# Rhodotorula toruloides RHTO_04994 Glycoside Hydrolase Family 13 protein [M7XLP5]

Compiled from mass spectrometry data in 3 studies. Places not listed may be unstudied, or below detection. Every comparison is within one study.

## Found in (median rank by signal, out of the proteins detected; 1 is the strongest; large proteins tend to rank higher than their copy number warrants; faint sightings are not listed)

- cultured cells  #510 of 2800 (3 studies, 350 to 570)

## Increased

- 120 h stationary phase vs 48 h exponential phase, in Rhodotorula toruloides cells grown on xylose in batch bioreactors: 1.9-fold (n=3)
- 168 h late stationary phase vs 48 h exponential phase, in Rhodotorula toruloides cells grown on xylose in batch bioreactors: 2-fold (n=3)